## Homo sapiens OAT (Ornithine aminotransferase, mitochondrial) (entries 1 to 282 of 1131)

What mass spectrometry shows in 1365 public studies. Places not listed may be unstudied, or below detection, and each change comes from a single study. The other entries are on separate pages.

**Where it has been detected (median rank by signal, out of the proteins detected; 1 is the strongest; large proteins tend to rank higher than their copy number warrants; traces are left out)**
  MDA-MB-415 cells; #46 of 4000 (1 study)
  jejunal enterocytes; #70 of 6200 (1 study)
  germinal vesicle oocytes; #75 of 6000 (1 study)
  2-cell embryo; #82 of 6100 (1 study)
  induced hepatocytes; #88 of 5900 (1 study)
  N/TERT-1 keratinocytes; #97 of 6900 (1 study)
  KYSE-270 cells; #110 of 8300 (1 study)
  SCaBER cells; #95 of 5400 (1 study)
  blastocyst; #100 of 5800 (1 study)
  jejunal mucosa; #120 of 6400 (1 study)
  BxPC-3 cells; #84 of 3300 (3 studies, 83 to 670)
  OV231 cells; #130 of 7200 (1 study)
  choroid plexus organoids; #120 of 6300 (1 study)
  ileum; #99 of 3500 (1 study)
  HCC1937 cells; #110 of 4100 (1 study)
  HEK293 Flp-In cells; #170 of 8400 (1 study)
  PEO1 cells; #150 of 6300 (1 study)
  bronchial epithelial cells (Homo sapiens with Severe acute respiratory syndrome coronavirus 2); #140 of 5400 (1 study)
  oocytes; #90 of 1900 (1 study)
  HEL cells; #160 of 5500 (1 study)
  imBMEP-A cells; #130 of 3500 (1 study)
  VM-Cub-1 cells; #110 of 2400 (1 study)
  enteroids; #180 of 6300 (1 study)
  ileal surface epithelium; #74 of 1100 (1 study)
  MNT-1 cells; #170 of 5800 (2 studies, 83 to 270)
  HEK293A cells; #160 of 4400 (1 study)
  SK-MEL-28 cells; #210 of 7000 (2 studies, 190 to 220)
  BT12 cells; #120 of 2400 (1 study)
  trophectoderm-like cells; #240 of 8600 (1 study)
  T-REx-293 cells; #220 of 7100 (2 studies, 160 to 270)
  bronchial epithelial cells (Homo sapiens with Severe acute respiratory syndrome-related coronavirus); #200 of 5400 (1 study)
  SU.86.86 cells; #240 of 7900 (1 study)
  NCI-H292 cells; #120 of 2000 (1 study)
  Flp-In T-REx 293 cells; #260 of 8300 (1 study)
  H441 cells; #250 of 7600 (3 studies, 190 to 300)
  RH36 cells; #190 of 4300 (1 study)
  SK-MEL-2 cells; #240 of 6600 (1 study)
  NCI-H660 cells; #280 of 9500 (1 study)
  HSC-6 cells; #170 of 3200 (1 study)
  293T cells (Homo sapiens with Severe acute respiratory syndrome coronavirus 2); #260 of 7600 (1 study)
  gingival epithelial cells; #100 of 1100 (1 study)
  small intestine epithelium; #93 of 890 (1 study)
  MEG-01 cells; #270 of 7300 (2 studies, 91 to 440)
  hepatocyte-like cells; #180 of 3300 (1 study)
  HEK293T cells (Homo sapiens with Severe acute respiratory syndrome coronavirus 2); #240 of 5200 (1 study)
  IMR-90 cells; #280 of 7500 (1 study)
  JSQ-3 cells; #190 of 3300 (1 study)
  A431 cells; #260 of 6200 (4 studies, 220 to 570)
  duodenum; #120 of 1300 (2 studies, 110 to 140)
  1411H cells; #160 of 2100 (1 study)
  Caco-2 cells; #240 of 4500 (7 studies, 30 to 490)
  intestinal epithelial cell monolayers; #260 of 5500 (1 study)
  NCI-H1975 cells; #260 of 5500 (2 studies, 120 to 410)
  293T cells; #260 of 5400 (2 studies, 230 to 290)
  C-28/I2 cells; #220 of 3800 (1 study)
  MDA-MB-468 cells; #270 of 5600 (5 studies, 220 to 530)
  HBLAK cells; #180 of 2400 (1 study)
  hepatic progenitor cells; #220 of 3400 (1 study)
  SET-2 cells; #290 of 5900 (1 study)
  EA.hy926 cells; #340 of 7900 (2 studies, 290 to 390)
  Flp-In 293 cells; #340 of 7700 (1 study)
  ABC-1 cells; #220 of 3300 (1 study)
  jejunal enteroids; #320 of 6700 (1 study)
  BPH1 cells; #160 of 1600 (1 study)
  epidermal keratinocytes; #220 of 2900 (3 studies, 110 to 980)
  SW1463 cells; #370 of 8600 (1 study)
  Caco-2 cells (Homo sapiens with Severe acute respiratory syndrome coronavirus 2); #290 of 5100 (4 studies, 230 to 500)
  HEK293 cells; #290 of 5300 (54 studies, middle half 200 to 420)
  HSMM-C3 cells; #260 of 4100 (1 study)
  SNU-423 cells; #340 of 6600 (1 study)
  Huh7 cells (Homo sapiens with Severe acute respiratory syndrome coronavirus 2); #330 of 5900 (2 studies, 180 to 470)
  urothelial tumor cells; #260 of 3700 (1 study)
  urothelial tumoroids; #260 of 3800 (1 study)
  colon cancer cells; #340 of 6100 (1 study)
  RD cells; #380 of 7700 (2 studies, 170 to 590)
  embryonic stem cells; #370 of 7100 (6 studies, 190 to 1300)
  N/TERT keratinocytes; #300 of 4700 (1 study)
  GSC456 glioblastoma stem cells; #370 of 7000 (1 study)
  2102Ep cells; #260 of 3200 (1 study)
  QBI-293 cells; #380 of 7000 (1 study)
  A431/CCKBR cells; #270 of 3500 (1 study)
  NCI-H23 cells; #340 of 5400 (2 studies, 220 to 460)
  OV81.2 cells; #400 of 7200 (1 study)
  U251 cells; #350 of 5400 (3 studies, 210 to 570)
  SK-BR-3 cells; #360 of 5600 (3 studies, 250 to 1700)
  SCC61 cells; #280 of 3300 (1 study)
  glioblastoma stem cells; #260 of 2900 (2 studies, 230 to 290)
  SW1710 cells; #240 of 2500 (1 study)
  HEK293T cells; #350 of 5100 (48 studies, middle half 230 to 450)
  451Lu cells; #310 of 4000 (1 study)
  hematopoietic stem cells; #290 of 3500 (1 study)
  hepatic stellate cells; #400 of 6400 (1 study)
  H292 cells; #200 of 1700 (1 study)
  pancreatic ductal adenocarcinoma cells; #190 of 1400 (1 study)
  valve interstitial cells; #440 of 7600 (1 study)
  bone marrow reticulocytes; #210 of 1700 (1 study)
  breast cell lines; #250 of 2300 (1 study)
  pancreatic cancer cells; #400 of 6300 (3 studies, 260 to 1100)
  hTERT-BJ-5ta fibroblasts; #250 of 2300 (1 study)
  CHME3 cells; #320 of 3800 (1 study)
  KM12L4a cells; #400 of 5600 (1 study)
  HBEC3-KT cells; #360 of 4600 (1 study)
  induced pluripotent stem cells; #440 of 7000 (20 studies, middle half 360 to 560)
  OVSAHO cells; #380 of 5000 (1 study)
  Huh7 cells (Homo sapiens with SARS coronavirus); #430 of 6500 (1 study)
  CaOV3 cells; #380 of 5000 (1 study)
  Panc-1 cells; #390 of 5300 (9 studies, middle half 350 to 470)
  A375R cells; #410 of 5600 (1 study)
  hESC-derived organoids; #460 of 7200 (1 study)
  myospheres; #270 of 2500 (1 study)
  CuFi-5 cells; #330 of 3700 (1 study)
  RPE1 cells; #300 of 3000 (5 studies, 190 to 540)
  cultured cancer cells; #510 of 8300 (1 study)
  bone marrow mesenchymal stem cells; #350 of 4000 (3 studies, 290 to 460)
  terminal ileum; #220 of 1500 (1 study)
  SUIT-2 cells; #270 of 2300 (2 studies, 260 to 280)
  OVCAR-3 cells; #490 of 7300 (3 studies, 150 to 740)
  K562 cells; #440 of 5900 (24 studies, middle half 290 to 570)
  low-grade serous ovarian cancer cells; #340 of 3400 (1 study)
  SCC-25 cells; #330 of 3300 (1 study)
  WM-266-4 cells; #290 of 2500 (1 study)
  UPMM3 cells; #330 of 3200 (1 study)
  pluripotent stem cells; #440 of 5600 (1 study)
  H4 cells; #420 of 5100 (1 study)
  MIA PaCa-2 cells; #420 of 5100 (13 studies, middle half 330 to 640)
  RT-112 cells; #300 of 2600 (2 studies, 160 to 430)
  Hs 578T cells; #450 of 5600 (2 studies, 400 to 490)
  HCT116 cells; #430 of 5100 (34 studies, middle half 350 to 570)
  Tig120 fibroblasts; #350 of 3500 (1 study)
  PSN1 cells; #570 of 8900 (1 study)
  ChiPS4 cells; #380 of 3900 (1 study)
  NCI-H2030 cells; #460 of 5600 (2 studies, 410 to 510)
  keratinocytes; #400 of 4100 (6 studies, 250 to 940)
  dental pulp stem cells; #420 of 4400 (1 study)
  triple-negative breast cancer cells; #300 of 2300 (1 study)
  SW620 cells; #460 of 5000 (6 studies, 120 to 1000)
  ES-2 cells; #450 of 4800 (1 study)
  Huh7 cells (Homo sapiens with MERS coronavirus); #540 of 6900 (1 study)
  lentoid bodies; #610 of 8700 (1 study)
  SK-MEL-147 cells; #580 of 8000 (1 study)
  1321N1 cells; #690 of 11000 (1 study)
  MelJuSo cells; #480 of 5000 (2 studies, 250 to 700)
  vertebra bone marrow; #500 of 5400 (1 study)
  prostate cancer cells; #620 of 8400 (2 studies, 140 to 1100)
  DLD-1 cells; #440 of 4200 (8 studies, middle half 410 to 480)
  aortic smooth muscle cells; #490 of 5300 (1 study)
  NCI-H929 cells; #630 of 8500 (1 study)
  gastric cancer cell lines; #590 of 7500 (1 study)
  Ishikawa cells; #500 of 5400 (2 studies, 400 to 610)
  Huh7 cells; #580 of 7200 (11 studies, middle half 440 to 750)
  Patu-T cells; #360 of 2800 (1 study)
  pelvis; #510 of 5400 (1 study)
  osteoblasts; #580 of 7100 (1 study)
  SW480 cells; #560 of 6500 (9 studies, middle half 410 to 610)
  KM12SM cells; #570 of 6700 (1 study)
  HEL92.1.7 cells; #530 of 5800 (1 study)
  naive pluripotent stem cells; #460 of 4300 (1 study)
  LP-1 cells; #640 of 8100 (1 study)
  hTERT RPE-1 cells; #600 of 7100 (3 studies, 370 to 750)
  SK-N-SH cells; #410 of 3300 (1 study)
  organotypic epidermis; #580 of 6700 (1 study)
  SQ20B cells; #410 of 3200 (1 study)
  DU145 cells; #560 of 6200 (2 studies, 540 to 590)
  HT-1080 cells; #510 of 5000 (5 studies, 420 to 640)
  HCC827 cells; #480 of 4500 (2 studies, 240 to 730)
  bladder cancer cell lines; #500 of 4900 (1 study)
  pelvis bone marrow; #540 of 5500 (1 study)
  LPS141 cells; #590 of 6600 (1 study)
  SF188 cells; #380 of 2800 (1 study)
  stem cell-derived cerebral organoids; #540 of 5600 (1 study)
  BLM cells; #640 of 7700 (1 study)
  mammary epithelial and breast cancer cell lines; #480 of 4300 (1 study)
  cervical squamous cell carcinoma cells; #590 of 6300 (1 study)
  HFF-1 cells (Homo sapiens with Human betaherpesvirus 5); #530 of 5100 (1 study)
  paraganglioma; #440 of 3500 (1 study)
  SUM159PT cells; #560 of 5600 (6 studies, 210 to 2100)
  HFFF-TERT fibroblasts (Homo sapiens with human cytomegalovirus); #580 of 5800 (1 study)
  iPSC-derived endothelial cells; #620 of 6700 (1 study)
  LN-18 cells; #360 of 2300 (1 study)
  92-1 cells; #410 of 2900 (1 study)
  CHLA-266 cells; #400 of 2700 (1 study)
  articular chondrocytes; #650 of 7200 (1 study)
  olfactory neuroepithelial cells; #420 of 2900 (1 study)
  HMC3 cells; #690 of 8100 (2 studies, 560 to 830)
  colon organoids; #450 of 3300 (3 studies, 440 to 1400)
  head and neck squamous cell carcinoma tumor; #740 of 9200 (1 study)
  glioma stem cells; #650 of 7000 (3 studies, 330 to 1400)
  BT-20 cells; #600 of 6000 (2 studies, 550 to 660)
  fibroblasts; #590 of 5700 (6 studies, 340 to 1700)
  intestinal organoid monolayers (Homo sapiens with microbial community); #630 of 6300 (1 study)
  T47D cells; #510 of 4300 (8 studies, middle half 480 to 620)
  OECM-1 cells; #640 of 6700 (1 study)
  MCF10A cells; #460 of 3400 (11 studies, middle half 380 to 550)
  vertebra; #600 of 5700 (1 study)
  gingival fibroblasts (Homo sapiens with Human alphaherpesvirus 1); #580 of 5200 (1 study)
  fibroblasts (Homo sapiens with human cytomegalovirus); #650 of 6600 (1 study)
  NCI-H1650 cells; #460 of 3300 (1 study)
  SK-N-BE(2) cells (Homo sapiens with Human alphaherpesvirus 3); #600 of 5600 (1 study)
  cancer-associated fibroblasts; #660 of 6700 (2 studies, 460 to 850)
  MDA-MB-435 cells; #360 of 2000 (1 study)
  bronchial epithelial cells; #490 of 3700 (3 studies, 260 to 690)
  bone marrow stromal stem cells; #490 of 3700 (1 study)
  SK-N-SH cells (Homo sapiens with West Nile virus); #460 of 3200 (1 study)
  cerebral organoids; #600 of 5400 (9 studies, middle half 510 to 1300)
  HFF-1 cells; #560 of 4700 (4 studies, 480 to 880)
  A375 cells; #610 of 5500 (15 studies, middle half 490 to 780)
  AGS cells; #590 of 5300 (3 studies, 520 to 1200)
  vertebral bone marrow; #230 of 760 (1 study)
  luminal progenitor cells; #630 of 5800 (1 study)
  BJ-5ta cells; #660 of 6400 (1 study)
  cancer cell lines; #690 of 6900 (2 studies, 400 to 980)
  pericytes; #670 of 6500 (1 study)
  K029A cells; #680 of 6600 (1 study)
  HFF-1 cells (Homo sapiens with Monkeypox virus); #460 of 3000 (1 study)
  HAP1 cells; #710 of 7000 (12 studies, middle half 460 to 1000)
  RD cells (Homo sapiens with Enterovirus A71); #430 of 2600 (1 study)
  kidney tubulointerstitium; #700 of 6800 (1 study)
  jejunum; #110 of 160 (1 study)
  WPMY-1 cells; #480 of 3100 (1 study)
  EGI-1 cells; #660 of 5800 (1 study)
  SW480 and SW620 cells; #520 of 3700 (1 study)
  T24 cells; #660 of 5700 (3 studies, 220 to 770)
  HepAD38 cells; #580 of 4400 (1 study)
  RKO cells; #640 of 5200 (9 studies, middle half 430 to 810)
  Huh7 xenograft tumor (Homo sapiens with Mus musculus); #580 of 4400 (1 study)
  SCC13 cells; #580 of 4400 (1 study)
  OKF6/TERT1 cells; #570 of 4100 (1 study)
  SUIT-2.028 cells; #370 of 1700 (1 study)
  NIH:OVCAR-3 cells; #620 of 4900 (1 study)
  placenta barrier model; #740 of 7000 (1 study)
  limbal epithelial stem cells; #570 of 4100 (1 study)
  iPSC-derived cardiomyocytes; #700 of 6200 (5 studies, 260 to 3400)
  bone marrow mesenchymal stromal cells; #620 of 4800 (2 studies, 610 to 630)
  SK-N-SH cells (Homo sapiens with Japanese encephalitis virus); #510 of 3200 (1 study)
  HCA2 fibroblasts; #400 of 2000 (1 study)
  SK-N-BE(2) cells; #730 of 6600 (2 studies, 500 to 970)
  lung adenocarcinoma cells; #770 of 7100 (2 studies, 210 to 1300)
  OE33 cells; #610 of 4600 (2 studies, 560 to 670)
  liver sinusoidal endothelial cells; #750 of 6800 (1 study)
  PC-3 cells; #690 of 5800 (10 studies, middle half 480 to 1000)
  feces; #220 of 610 (1 study)
  A549 cells (Homo sapiens with Human adenovirus C serotype 5); #680 of 5600 (1 study)
  RCC4 cells; #730 of 6300 (1 study)
  iPSC-derived cardiac cells; #760 of 6800 (1 study)
  U-87 MG cells; #660 of 5200 (4 studies, 500 to 960)
  HK-2 cells; #620 of 4600 (2 studies, 300 to 940)
  U2OS cells; #640 of 4800 (20 studies, middle half 460 to 720)
  iPSC-derived cardiomyocyte differentiation culture; #610 of 4400 (1 study)
  synovial fibroblasts; #710 of 6000 (1 study)
  skin fibroblasts; #590 of 4100 (9 studies, middle half 580 to 980)
  coronary artery endothelial cells; #580 of 3900 (4 studies, 540 to 820)
  fibroblasts (Homo sapiens with Human betaherpesvirus 5); #770 of 6900 (1 study)
  trophoblast stem cells; #670 of 5200 (2 studies, 440 to 910)
  LX-2 cells; #800 of 7300 (2 studies, 750 to 850)
  UMRC-2 cells; #460 of 2400 (1 study)
  SK-MEL-239 cells; #650 of 4700 (1 study)
  786-O cells; #380 of 1600 (3 studies, 190 to 400)
  NCI-H838 cells; #530 of 3100 (1 study)
  MRC-5 cells (Homo sapiens with Simian adenovirus Y25 with Severe acute respiratory syndrome coronavirus 2); #730 of 5900 (1 study)
  MDA-MB-231-LM2 cells; #720 of 5600 (1 study)
  retinal pigment epithelium; #810 of 7100 (1 study)
  cholangiocytes; #840 of 7500 (1 study)
  astrocytes (Homo sapiens with Human immunodeficiency virus 1 with Severe acute respiratory syndrome coronavirus 2); #740 of 5600 (1 study)
  epithelial cells; #530 of 2900 (1 study)
  skin tumor; #800 of 6500 (1 study)
  LNCaP-abl cells; #430 of 1900 (1 study)
  dermal fibroblasts; #730 of 5300 (10 studies, middle half 550 to 840)
  LN-229 cells; #540 of 2900 (1 study)
  ACHN cells; #590 of 3400 (1 study)
  astrocytes (Homo sapiens with Severe acute respiratory syndrome coronavirus 2); #750 of 5600 (1 study)
  acute myeloid leukemia cells; #660 of 4300 (1 study)
  blood outgrowth endothelial cells; #920 of 8300 (1 study)
  HFFF2 cells (Homo sapiens with Human betaherpesvirus 5); #840 of 6800 (1 study)
  MD55A3 cells; #890 of 7700 (1 study)
  skin organoid epidermis; #850 of 7100 (1 study)
  COR-L24 cells; #940 of 8500 (1 study)
  MDA-MB-231 cells; #670 of 4300 (38 studies, middle half 480 to 950)
  hippocampal graft (Homo sapiens with Mus musculus); #890 of 7600 (1 study)
  endothelial cells; #680 of 4300 (1 study)
  pancreatic β-like cell spheroids; #500 of 2400 (1 study)
  BEAS-2B cells; #740 of 5100 (2 studies, 720 to 750)
  KM12C cells; #840 of 6800 (1 study)